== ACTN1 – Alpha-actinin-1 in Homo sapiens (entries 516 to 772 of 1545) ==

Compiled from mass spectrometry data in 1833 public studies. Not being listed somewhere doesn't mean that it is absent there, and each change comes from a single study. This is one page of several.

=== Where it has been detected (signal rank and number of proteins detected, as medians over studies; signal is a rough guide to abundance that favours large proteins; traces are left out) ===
  bile — rank 170 of 2000 (2 studies, 77 to 260)
  patient-derived tumoroids — rank 310 of 6600 (1 study)
  parietal cortex — rank 230 of 3700 (1 study)
  Hs 766T cells — rank 200 of 2700 (1 study)
  Ewing sarcoma cells — rank 330 of 7300 (1 study)
  hippocampus — rank 250 of 4100 (4 studies, 200 to 350)
  hepatocyte-like cells — rank 220 of 3300 (1 study)
  coronary artery — rank 110 of 880 (1 study)
  temporal cortex — rank 270 of 4800 (2 studies, 220 to 310)
  skull bone marrow — rank 250 of 4300 (1 study)
  uterine fluid — rank 190 of 2400 (1 study)
  PANC-1 and stellate cell co-culture — rank 180 of 2200 (1 study)
  oral squamous cell carcinoma tissue — rank 160 of 1700 (1 study)
  MEL202 R625G-DEG cells — rank 350 of 7900 (1 study)
  testicular peritubular cells — rank 200 of 2600 (2 studies, 71 to 330)
  testis — rank 240 of 3900 (2 studies, 180 to 310)
  heart — rank 210 of 2800 (5 studies, 68 to 380)
  trophectoderm-like cells — rank 370 of 8600 (1 study)
  prefrontal cortex — rank 160 of 1600 (3 studies, 59 to 180)
  liver — rank 270 of 4700 (21 studies, middle half 150 to 340)
  ChiPS4 cells — rank 250 of 3900 (1 study)
  epidermis — rank 130 of 1000 (3 studies, 120 to 160)
  KM12SM cells — rank 330 of 6700 (1 study)
  transplanted colon organoids — rank 280 of 4700 (1 study)
  cartilage — rank 100 of 620 (1 study)
  HFE145 cells — rank 200 of 2400 (1 study)
  pancreatic ductal adenocarcinoma cells — rank 150 of 1400 (1 study)
  tonsil — rank 250 of 3600 (2 studies, 140 to 350)
  Huh7 cells (Homo sapiens with Severe acute respiratory syndrome coronavirus 2) — rank 320 of 5900 (2 studies, 300 to 330)
  colorectal cancer organoids — rank 280 of 4600 (4 studies, 210 to 450)
  MV4-11 cells — rank 330 of 6300 (6 studies, 77 to 1400)
  tumor interstitial fluid — rank 150 of 1400 (2 studies, 120 to 180)
  SUIT-2 cells — rank 210 of 2500 (1 study)
  thyroid — rank 180 of 1900 (3 studies, 120 to 320)
  HCC1937 cells — rank 260 of 4100 (1 study)
  pancreatic islets — rank 280 of 4700 (3 studies, 190 to 810)
  epiretinal membrane — rank 140 of 1200 (1 study)
  lung fibroblasts on scaffold — rank 83 of 390 (1 study)
  A673 cells — rank 320 of 5900 (2 studies, 230 to 420)
  EOL-1 cells — rank 320 of 5900 (1 study)
  Huh7 cells — rank 340 of 6500 (14 studies, middle half 240 to 580)
  muscle-tendon tissue — rank 230 of 3000 (1 study)
  MCF7 and T47D cells — rank 370 of 7400 (1 study)
  embryoid bodies — rank 360 of 7200 (1 study)
  skin organoid epidermis — rank 360 of 7100 (1 study)
  cardiac microtissue — rank 250 of 3300 (1 study)
  skin tumor — rank 260 of 3500 (2 studies, 220 to 300)
  jejunal enteroids — rank 360 of 6700 (1 study)
  DU145 cells — rank 340 of 6200 (2 studies, 160 to 530)
  medulloblastoma — rank 380 of 7700 (2 studies, 220 to 550)
  giant cell tumor of bone cells — rank 370 of 7000 (1 study)
  skin — rank 200 of 2000 (13 studies, middle half 120 to 200)
  left atrium — rank 320 of 5300 (1 study)
  regulatory T cells — rank 240 of 3100 (1 study)
  MKN cells — rank 210 of 2200 (1 study)
  OCI-AML3 cells — rank 290 of 4300 (3 studies, 56 to 730)
  saliva (microbial community with Homo sapiens) — rank 160 of 1200 (2 studies, 43 to 270)
  OMM2.3 cells — rank 250 of 3300 (1 study)
  esophagus — rank 230 of 2800 (6 studies, 170 to 1100)
  AsPC-1 cells — rank 280 of 4000 (3 studies, 250 to 420)
  H292 cells — rank 180 of 1700 (1 study)
  primary hepatocytes — rank 310 of 4900 (3 studies, 240 to 340)
  iPSC-derived cardiomyocyte differentiation culture — rank 300 of 4400 (1 study)
  NIH:OVCAR-3 cells — rank 320 of 4900 (1 study)
  platelet-rich fibrin — rank 61 of 180 (1 study)
  sensorimotor cortex — rank 260 of 3200 (1 study)
  AML cells — rank 350 of 5800 (4 studies, 190 to 410)
  MelJuSo cells — rank 330 of 5000 (2 studies, 140 to 510)
  dental pulp — rank 140 of 870 (1 study)
  SH-SY5Y cells — rank 390 of 7100 (16 studies, middle half 190 to 640)
  epidermis of skin equivalent — rank 280 of 3700 (1 study)
  mature scar — rank 180 of 1400 (1 study)
  SaOS-2 cells — rank 400 of 7000 (1 study)
  RD cells (Homo sapiens with Enterovirus A71) — rank 240 of 2600 (1 study)
  lymph node — rank 210 of 2000 (1 study)
  EGI-1 cells — rank 370 of 5800 (1 study)
  bone marrow — rank 300 of 3800 (2 studies, 220 to 380)
  glioma stem cells — rank 410 of 7000 (3 studies, 100 to 590)
  amnion — rank 220 of 2100 (1 study)
  type 2 skeletal muscle fibers — rank 210 of 1900 (1 study)
  neural stem cells — rank 450 of 8400 (2 studies, 440 to 460)
  bronchoalveolar lavage fluid — rank 210 of 1800 (5 studies, 69 to 380)
  Burkitt lymphoma tumor — rank 350 of 4900 (1 study)
  EBC-1 cells — rank 350 of 5000 (2 studies, 170 to 530)
  Ewing sarcoma xenograft tumors (Homo sapiens with Mus musculus) — rank 370 of 5600 (1 study)
  sural nerve — rank 150 of 920 (1 study)
  GSC456 glioblastoma stem cells — rank 420 of 7000 (1 study)
  vertebral bone — rank 96 of 360 (1 study)
  skeletal muscle — rank 230 of 2000 (16 studies, middle half 160 to 470)
  NBL-S cells — rank 320 of 3900 (1 study)
  OMM2.5 cells — rank 300 of 3400 (1 study)
  acute myeloid leukemia cells — rank 340 of 4300 (1 study)
  MNT-1 cells — rank 390 of 5800 (2 studies, 300 to 490)
  right atrial appendage — rank 330 of 3900 (1 study)
  amygdala — rank 220 of 1700 (1 study)
  neural progenitor cells — rank 400 of 5700 (5 studies, 75 to 2400)
  A375R cells — rank 400 of 5600 (1 study)
  Huh7 cells (Homo sapiens with MERS coronavirus) — rank 440 of 6900 (1 study)
  thyroid gland — rank 340 of 4000 (3 studies, 270 to 980)
  skeletal muscle myotubes — rank 320 of 3400 (2 studies, 180 to 450)
  T47D cells — rank 350 of 4300 (8 studies, middle half 210 to 410)
  liver spheroids — rank 330 of 3700 (2 studies, 240 to 420)
  MDA-MB-436 cells — rank 220 of 1600 (1 study)
  lymph — rank 88 of 250 (1 study)
  SNU-475 cells — rank 180 of 1000 (1 study)
  type 1 skeletal muscle fibers — rank 240 of 1900 (1 study)
  AML blasts — rank 420 of 5800 (2 studies, 160 to 690)
  alveoli — rank 210 of 1400 (1 study)
  prostate cancer organoids — rank 470 of 7100 (1 study)
  U937 cells — rank 410 of 5400 (6 studies, 130 to 1600)
  CHME3 cells — rank 350 of 3800 (1 study)
  iPSC-derived neurons — rank 470 of 6800 (6 studies, 140 to 1500)
  right atrium — rank 410 of 5200 (2 studies, 340 to 480)
  HT-29 cells — rank 480 of 7100 (6 studies, 58 to 1700)
  293T cells (Homo sapiens with Severe acute respiratory syndrome coronavirus 2) — rank 500 of 7600 (1 study)
  NCM460 cells — rank 210 of 1300 (1 study)
  intervertebral disc — rank 210 of 1400 (1 study)
  OE33 cells — rank 390 of 4600 (2 studies, 220 to 560)
  iPSC-derived neural cells — rank 520 of 8300 (1 study)
  honeycomb cyst airway — rank 340 of 3500 (1 study)
  lung alveoli — rank 240 of 1700 (1 study)
  Merkel cell carcinoma xenograft tumor (Homo sapiens with Mus musculus) — rank 600 of 11000 (1 study)
  Caco-2 cells — rank 390 of 4500 (7 studies, 140 to 590)
  differentiated neural progenitor cells — rank 450 of 5900 (1 study)
  LN-18 cells — rank 280 of 2300 (1 study)
  pancreatic cancer cells — rank 460 of 6300 (3 studies, 190 to 940)
  Kasumi-1 cells — rank 400 of 4500 (3 studies, 310 to 2100)
  LNCaP AI cells — rank 490 of 6700 (1 study)
  monocytes — rank 320 of 2800 (3 studies, 120 to 430)
  gingival crevicular fluid (Homo sapiens with microbial community) — rank 300 of 2500 (1 study)
  kidney — rank 300 of 2500 (9 studies, middle half 140 to 480)
  3D intestinal model — rank 200 of 1100 (1 study)
  outer annulus fibrosus — rank 240 of 1500 (1 study)
  iPSC-derived skeletal muscle cells — rank 210 of 1200 (1 study)
  embryonic stem cells — rank 520 of 7100 (6 studies, 190 to 2300)
  dental plaque (microbial community with Homo sapiens) — rank 310 of 2500 (1 study)
  medulloblastoma tumor — rank 570 of 8300 (1 study)
  DLD-1 cells — rank 410 of 4200 (8 studies, middle half 250 to 510)
  hepatic progenitor cells — rank 370 of 3400 (1 study)
  sputum — rank 200 of 960 (5 studies, 16 to 400)
  ovary — rank 390 of 3600 (2 studies, 170 to 600)
  LS174T cells — rank 440 of 4700 (2 studies, 310 to 580)
  ascending colon — rank 310 of 2300 (1 study)
  pancreas — rank 390 of 3600 (6 studies, 230 to 1300)
  H1792 cells — rank 350 of 2900 (1 study)
  H4 neuroglioma cells — rank 390 of 3500 (1 study)
  SK-N-BE(2) cells — rank 530 of 6600 (2 studies, 180 to 880)
  PLB-985 cells — rank 510 of 5900 (1 study)
  ReN-derived astrocytes — rank 320 of 2300 (1 study)
  kidney stone — rank 130 of 400 (1 study)
  OV81.2 cells — rank 560 of 7200 (1 study)
  ES-2 cells — rank 460 of 4800 (1 study)
  nasal epithelium ALI culture (Homo sapiens with Severe acute respiratory syndrome coronavirus 2) — rank 440 of 4300 (1 study)
  MO3.13 cells — rank 290 of 1800 (4 studies, 200 to 610)
  nasal epithelium ALI culture — rank 440 of 4300 (1 study)
  left ventricle — rank 490 of 5000 (3 studies, 260 to 880)
  brainstem organoids — rank 380 of 3000 (1 study)
  gingival epithelial cells — rank 230 of 1100 (1 study)
  distal colon — rank 280 of 1600 (1 study)
  leukemic stem/progenitor cells — rank 620 of 7800 (1 study)
  K029A cells — rank 570 of 6600 (1 study)
  T cells — rank 430 of 3700 (7 studies, 150 to 1400)
  patient-derived glioblastoma cells — rank 450 of 4100 (1 study)
  blood — rank 220 of 950 (3 studies, 210 to 440)
  proximal colon — rank 280 of 1600 (1 study)
  induced hepatocytes — rank 540 of 5900 (1 study)
  OCI cells — rank 380 of 2900 (1 study)
  MUTZ-3 cells — rank 460 of 4200 (1 study)
  colon goblet cells — rank 590 of 6800 (1 study)
  MKL-1 cells (Homo sapiens with Merkel cell polyomavirus) — rank 450 of 3900 (1 study)
  peritoneum — rank 130 of 320 (1 study)
  saliva — rank 200 of 750 (12 studies, middle half 110 to 290)
  3D intestinal model (Homo sapiens with Entamoeba histolytica) — rank 260 of 1200 (1 study)
  colon cancer cells — rank 580 of 6100 (1 study)
  upper respiratory tract swabs (Homo sapiens with Severe acute respiratory syndrome coronavirus 2) — rank 260 of 1200 (1 study)
  myocardium — rank 400 of 2800 (1 study)
  palmar fascia — rank 96 of 160 (1 study)
  PeTa cells — rank 460 of 3700 (1 study)
  SK-BR-3 cells — rank 570 of 5600 (3 studies, 490 to 2000)
  TT cells — rank 690 of 8100 (1 study)
  cerebral arteries — rank 160 of 430 (1 study)
  Expi293F cells — rank 450 of 3400 (1 study)
  intestine — rank 380 of 2400 (2 studies, 310 to 440)
  exhaled breath condensate (Homo sapiens with Mycobacterium tuberculosis) — rank 120 of 240 (1 study)
  ME-1 cells — rank 590 of 5800 (1 study)
  choroid plexus organoids — rank 620 of 6300 (1 study)
  MDA-MB-415 cells — rank 500 of 4000 (1 study)
  CD8+ T cell clones — rank 420 of 2800 (1 study)
  Jurkat cells — rank 590 of 5600 (17 studies, middle half 530 to 730)
  NLF cells — rank 470 of 3600 (1 study)
  chorionic villi — rank 270 of 1100 (2 studies, 100 to 440)
  granulosa cells — rank 510 of 4000 (4 studies, 260 to 750)
  SW48 cells — rank 470 of 3400 (1 study)
  neuroblastoma cells — rank 320 of 1600 (3 studies, 89 to 720)
  hepatocytes — rank 480 of 3500 (7 studies, 380 to 860)
  substantia nigra — rank 570 of 4800 (3 studies, 530 to 1500)
  Huh-7 Lunet cells — rank 420 of 2700 (1 study)
  intermediate monocytes — rank 520 of 4100 (1 study)
  CD8+ T cells — rank 400 of 2400 (4 studies, 110 to 760)
  drain fluid — rank 310 of 1500 (1 study)
  induced neurons — rank 630 of 5900 (5 studies, 120 to 1600)
  HEL cells — rank 610 of 5500 (1 study)
  nasal secretions — rank 310 of 1400 (1 study)
  293T cells — rank 610 of 5400 (2 studies, 500 to 720)
  skin dermal-epidermal junction — rank 250 of 920 (1 study)
  tubulointerstitium — rank 300 of 1300 (1 study)
  surgical drain fluid — rank 350 of 1700 (1 study)
  CD34+ hematopoietic stem/progenitor cells — rank 710 of 7000 (1 study)
  H441 cells — rank 740 of 7600 (3 studies, 620 to 1400)
  HAP1 cells — rank 720 of 7000 (12 studies, middle half 430 to 910)
  MEG-01 cells — rank 730 of 7300 (2 studies, 340 to 1100)
  22Rv1 cells — rank 610 of 5100 (9 studies, middle half 190 to 650)
  NUGC cells — rank 410 of 2200 (1 study)
  pluripotent stem cell-derived neurons — rank 550 of 4100 (1 study)
  embryo — rank 300 of 1200 (1 study)
  RH36 cells — rank 570 of 4300 (1 study)
  Mast97 cells — rank 810 of 8700 (1 study)
  Huh7 xenograft tumor (Homo sapiens with Mus musculus) — rank 590 of 4400 (1 study)
  cortical organoids — rank 620 of 4900 (4 studies, 150 to 1100)
  bronchoalveolar lavage fluid (Homo sapiens with Severe acute respiratory syndrome coronavirus 2) — rank 240 of 720 (1 study)
  OVSAHO cells — rank 640 of 5000 (1 study)
  metastatic tumor — rank 420 of 2100 (1 study)
  MAST109 cells — rank 860 of 8700 (1 study)
  glomeruli — rank 320 of 1200 (4 studies, 76 to 460)
  left ventricle myocardium — rank 480 of 2700 (2 studies, 250 to 720)
  mammary xenograft tumor (Homo sapiens with Mus musculus) — rank 830 of 8100 (1 study)
  prostate cancer cells — rank 620 of 4500 (4 studies, 440 to 760)
  trigeminal ganglion — rank 440 of 2300 (1 study)
  melanoma — rank 800 of 7300 (3 studies, 260 to 890)
  iPSC-derived podocytes — rank 550 of 3400 (1 study)
  melanoma tumor — rank 490 of 2700 (1 study)
  intracellular in epithelial cells (Pseudomonas aeruginosa with Homo sapiens) — rank 610 of 4200 (1 study)
  HL-60 cells — rank 640 of 4600 (6 studies, 190 to 1400)
  cervix — rank 200 of 460 (1 study)
  KCNR cells — rank 890 of 8700 (1 study)
  medulla oblongata — rank 520 of 2900 (1 study)
  hepatocyte spheroids — rank 540 of 3200 (3 studies, 430 to 600)
  NCI-H292 cells — rank 430 of 2000 (1 study)
  intrahepatic cholangiocarcinoma cell lines — rank 500 of 2700 (1 study)
  cerebral organoids — rank 710 of 5400 (9 studies, middle half 350 to 1100)
  KG-1 cells — rank 760 of 6000 (1 study)
  lung adenocarcinoma cells — rank 740 of 5600 (3 studies, 200 to 1600)
  small airway — rank 510 of 2600 (1 study)
  RC-K8 cells — rank 880 of 7800 (1 study)
  HEK293T cells (Homo sapiens with Human immunodeficiency virus 2) — rank 280 of 810 (1 study)
  terminal ileum — rank 390 of 1500 (1 study)
  WaGa cells (Homo sapiens with Merkel cell polyomavirus) — rank 650 of 4200 (1 study)
  dermal interstitial fluid — rank 360 of 1300 (1 study)
  HEK293A cells — rank 670 of 4400 (1 study)
  motor cortex — rank 560 of 3000 (1 study)
  B cells — rank 720 of 4900 (2 studies, 440 to 1000)
  iPSC-derived midbrain dopaminergic neurons — rank 850 of 6800 (2 studies, 680 to 1000)
  air-liquid interface bronchial epithelial cultures (Homo sapiens with Rhinovirus C) — rank 450 of 1900 (1 study)
  T-REx-293 cells — rank 880 of 7100 (2 studies, 550 to 1200)
  RMG-1 cells — rank 530 of 2500 (1 study)
  T-ALL cells — rank 730 of 4800 (2 studies, 380 to 1100)
  VCaP cells — rank 840 of 6300 (2 studies, 810 to 880)